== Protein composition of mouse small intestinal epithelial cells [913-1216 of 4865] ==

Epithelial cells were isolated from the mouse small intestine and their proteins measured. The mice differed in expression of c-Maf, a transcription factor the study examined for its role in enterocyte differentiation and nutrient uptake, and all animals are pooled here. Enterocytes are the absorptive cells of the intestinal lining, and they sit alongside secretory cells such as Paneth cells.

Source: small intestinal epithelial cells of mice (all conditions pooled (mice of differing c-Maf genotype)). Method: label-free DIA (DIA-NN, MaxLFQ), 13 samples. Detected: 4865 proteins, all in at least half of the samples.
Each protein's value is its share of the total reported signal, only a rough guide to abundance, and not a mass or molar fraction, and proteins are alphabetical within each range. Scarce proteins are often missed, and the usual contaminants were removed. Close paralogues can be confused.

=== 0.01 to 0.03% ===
• Aacs [Q9D2R0]
• Aadac [Q99PG0]
• Abcb10 [Q9JI39]
• Abcf1 [Q6P542]
• Acin1 [Q9JIX8]
• Acly [Q91V92]
• Aco1 [P28271]
• Acot7 [Q91V12]
• Acox3 [Q9EPL9]
• Acp1 [Q9D358]
• Acsl1 [P41216]
• Actr1a/Actr1b [P61164]
• Ada [P03958]
• Adh5 [P28474]
• Adk [P55264]
• Ahctf1 [Q8CJF7]
• Ahsg [P29699]
• Akr1c13 [Q8VC28]
• Aldh16a1 [Q571I9]
• Aldh1l1 [Q8R0Y6]
• Aldh6a1 [Q9EQ20]
• Alpi [F8VPQ6]
• Amacr [O09174]
• Anxa11 [P97384]
• Anxa7 [Q07076]
• Aoc1 [Q8JZQ5]
• Ap2a2 [P17427]
• Apeh [Q8R146]
• Apex1 [P28352]
• Api5 [O35841]
• Apoa4 [P06728]
• Aprt [P08030]
• Arhgap1 [Q5FWK3]
• Arl8b [Q9CQW2]
• Arpc1b [Q9WV32]
• Arpc3 [Q9JM76]
• Arpin [Q9D0A3]
• Asah1 [Q9WV54]
• Atl2 [Q6PA06]
• Atp13a1 [Q9EPE9]
• Atp5mj [P56379]
• Atp6v1b2 [P62814]
• Atp6v1g1 [Q9CR51]
• Auh [Q9JLZ3]
• B2m [P01887]
• Bco2 [Q99NF1]
• Bpnt1 [Q9Z0S1]
• Bpnt2 [Q80V26]
• Bub3 [Q9WVA3]
• Bzw1 [Q9CQC6]
• Capn13 [Q3UW68]
• Caprin1 [Q60865]
• Capza2 [P47754]
• Casp7 [P97864]
• Cbx1 [P83917]
• Cct7 [P80313]
• Cd82 [P40237]
• Cdipt [Q8VDP6]
• Cds1 [P98191]
• Ces1f [Q91WU0]
• Cgn [P59242]
• Cisd2 [Q9CQB5]
• Cisd3 [B1AR13]
• Cldn15 [Q9Z0S5]
• Comtd1 [Q8BIG7]
• Copb1 [Q9JIF7]
• Copb2 [O55029]
• Cox20 [Q9D7J4]
• Cox7b [P56393]
• Cpd [O89001]
• Csnk2a1 [Q60737]
• Cth [Q8VCN5]
• Cttn [Q60598]
• Cubn [Q9JLB4]
• Cyp4b1 [Q64462]
• Cyp4f40 [G3UW81]
• Cyp4v2 [Q9DBW0]
• Dbt [P53395]
• Ddb1 [Q3U1J4]
• Ddx6 [P54823]
• Defa3/Defa7/Defa8 [P28310]
• Defa42 [D3YX03]
• Dgat1 [Q9Z2A7]
• Dglucy [Q8BH86]
• Dguok [Q9QX60]
• Dhrs1 [Q99L04]
• Dhrs11 [Q3U0B3]
• Dhrs7 [Q9CXR1]
• Dkc1 [Q9ESX5]
• Dlg1 [Q811D0]
• Dlg3 [P70175]
• Dnaja1 [P63037]
• Dnajc13 [D4AFX7]
• Dnm2 [P39054]
• Dnpep [Q9Z2W0]
• Dpysl2 [O08553]
• Dynll2 [Q9D0M5]
• Eci3/Eci2 [Q78JN3]
• Edf1 [Q9JMG1]
• Efnb1 [P52795]
• Eif2s2 [Q99L45]
• Eif2s3x/Eif2s3y [Q9Z0N1]
• Eif3h [Q91WK2]
• Emc2 [Q9CRD2]
• Eml4 [Q3UMY5]
• Entpd5 [Q9WUZ9]
• Eps8l3 [Q91WL0]
• Ergic1 [Q9DC16]
• Ermp1 [Q3UVK0]
• Ero1a [Q8R180]
• F11r [O88792]
• Fam151a [Q8QZW3]
• Fam3d [P97805]
• Fdps [Q920E5]
• Fkbp11 [Q9D1M7]
• Fmo4 [Q8VHG0]
• G6pdx [Q00612]
• Gars1 [Q9CZD3]
• Gfus [P23591]
• Ggt1 [Q60928]
• Glb1 [P23780]
• Glg1 [Q61543]
• Glod4 [Q9CPV4]
• Glod5 [Q9D8I3]
• Gmppb [Q8BTZ7]
• Golga2 [Q921M4]
• Got1 [P05201]
• Gpat3 [Q8C0N2]
• Gpd1l [Q3ULJ0]
• Gpt [Q8QZR5]
• Gspt1 [Q8R050]
• Gss [P51855]
• Gtpbp4 [Q99ME9]
• H2-Aa [P01910]
• Hdgf [P51859]
• Hexa [P29416]
• Hibadh [Q99L13]
• Hint2 [Q9D0S9]
• Hist1h2af/H2ac15 [Q8CGP5]
• Hmox2 [O70252]
• Hsd17b11 [Q9EQ06]
• Hsd17b8 [P50171]
• Hspa4 [Q61316]
• Ints3 [Q7TPD0]
• Irgm1 [Q60766]
• Isoc1 [Q91V64]
• Isyna1 [Q9JHU9]
• Kpna6 [O35345]
• Lamp1 [P11438]
• Lars1 [Q8BMJ2]
• Lasp1 [Q61792]
• Lclat1 [Q3UN02]
• Lcp1 [Q61233]
• Lgals3 [P16110]
• Lgals9 [O08573]
• Lmo7 [E9PYF4]
• Lsm2 [O35900]
• Lss [Q8BLN5]
• Luc7l2 [Q7TNC4]
• M6pr [P24668]
• Macroh2a1 [Q9QZQ8]
• Magt1 [Q9CQY5]
• Man1a1 [P45700]
• Manf [Q9CXI5]
• Map2k1 [P31938]
• Mapk1 [P63085]
• Mapk3 [Q63844]
• Mep1a [P28825]
• Mesd [Q9ERE7]
• Mgat2 [Q921V5]
• Mgat4a [Q812G0]
• Mia2 [Q91ZV0]
• Mpc2 [Q9D023]
• Mrpl11 [Q9CQF0]
• Mrpl9 [Q99N94]
• Mrps11 [Q9DCA2]
• Mrps22 [Q9CXW2]
• Mrps30 [Q9D0G0]
• Mrps34 [Q9JIK9]
• Mrps5 [Q99N87]
• Msh2 [P43247]
• Mt-Cyb [P00158]
• Mtnd5 [P03921]
• Myh9 [Q8VDD5]
• Myo6 [Q64331]
• Nans [Q99J77]
• Naxe [Q8K4Z3]
• Ndufa11 [Q9D8B4]
• Ndufa5 [Q9CPP6]
• Ndufa8 [Q9DCJ5]
• Nipsnap2 [O55126]
• Nipsnap3b [Q9CQE1]
• Nme1 [P15532]
• Nmt1 [O70310]
• Nolc1 [E9Q5C9]
• Nop56 [Q9D6Z1]
• Nos2 [P29477]
• Nsdhl [Q9R1J0]
• Nudc [O35685]
• Ociad2 [Q9D8W7]
• Ogdhl [E9Q7L0]
• Ola1 [Q9CZ30]
• Ostc [Q78XF5]
• Pcbp2 [Q61990]
• Pccb [Q99MN9]
• Pcyox1 [Q9CQF9]
• Pdcd6ip [Q9WU78]
• Pgrmc2 [Q80UU9]
• Pigs [Q6PD26]
• Pld1 [Q9Z280]
• Plekha2 [Q9ERS5]
• Plekha6 [Q7TQG1]
• Plgrkt [Q9D3P8]
• Pml [Q60953]
• Pnp2 [Q9D8C9]
• Ppif [Q99KR7]
• Ppp1ca/Ppp1cb/Ppp1cc [P62137]
• Prep [Q9QUR6]
• Prkra [Q9WTX2]
• Psma3 [O70435]
• Psmc1 [P62192]
• Psmc3 [O88685]
• Psmc4 [P54775]
• Psmd7 [P26516]
• Ptma [P26350]
• Pycard [Q9EPB4]
• QNG1 [G3X8U3]
• Rab10 [P61027]
• Ranbp2 [Q9ERU9]
• Rap1b [Q99JI6]
• Rars1 [Q9D0I9]
• Rbbp4/Rbbp7 [Q60972]
• Rbm47 [Q91WT8]
• Rbp2 [Q08652]
• Rdh14 [Q9ERI6]
• Rhot2 [Q8JZN7]
• Rida [P52760]
• Rpl37a [P61514]
• Rps21 [Q9CQR2]
• Rps27/Rps27l [Q6ZWU9]
• Rps29 [P62274]
• Rsl1d1 [Q8BVY0]
• RTRAF [Q9CQE8]
• Ruvbl1 [P60122]
• Safb [D3YXK2]
• Sar1b [Q9CQC9]
• Scamp3 [O35609]
• Sdf2l1 [Q9ESP1]
• Sec62 [Q8BU14]
• Sf3b2 [Q3UJB0]
• Sf3b3 [Q921M3]
• Sf3b6 [P59708]
• Slc15a1 [Q9JIP7]
• Slc25a13 [Q9QXX4]
• Slc3a1 [Q91WV7]
• Smc3 [Q9CW03]
• Snrnp200 [Q6P4T2]
• Snrpd1 [P62315]
• Snrpe [P62305]
• Snrpg [P62309]
• Snx3 [O70492]
• Snx9 [Q91VH2]
• Spcs1 [Q9D958]
• Sptlc1 [O35704]
• Sptlc2 [P97363]
• Srpra [Q9DBG7]
• Srprb [P47758]
• Ssb [P32067]
• Ssbp1 [Q9CYR0]
• St13 [Q99L47]
• Stat1 [P42225]
• Stmn1 [P54227]
• Stom [P54116]
• Stx7 [O70439]
• Sypl1 [O09117]
• Tars1 [Q9D0R2]
• Tf [Q921I1]
• Thrap3 [Q569Z6]
• Tmed5 [Q9CXE7]
• Tmed7 [D3YZZ5]
• Tmem109 [Q3UBX0]
• Tmem11 [Q8BK08]
• Tmem236 [A2ARJ3]
• Tmt1b [Q9DD20]
• Tmx1 [Q8VBT0]
• Tomm22 [Q9CPQ3]
• Top2a [Q01320]
• Txnl1 [Q8CDN6]
• Txnrd1 [Q9JMH6]
• Ube2l3 [P68037]
• Ufl1 [Q8CCJ3]
• Ugdh [O70475]
• Unc45a [Q99KD5]
• Upp1 [P52624]
• Usp14 [Q9JMA1]
• Usp5 [P56399]
• Vcl [Q64727]
• Vnn1 [Q9Z0K8]
• Wars1 [P32921]
• Yars1 [Q91WQ3]
• Ybx3 [Q9JKB3]
• Yipf3 [Q3UDR8]
• Yme1l1 [O88967]
• Zg16 [Q8K0C5]